**LacCer 18:1;O2/26:0**

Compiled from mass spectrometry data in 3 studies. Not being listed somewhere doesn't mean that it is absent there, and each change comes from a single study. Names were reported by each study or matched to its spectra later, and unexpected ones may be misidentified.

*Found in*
blood plasma (Homo sapiens) | 1 study
dermal fibroblasts (Homo sapiens) | 1 study

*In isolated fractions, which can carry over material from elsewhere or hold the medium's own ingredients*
corpus luteum, lipid droplets (Bos taurus) | 1 study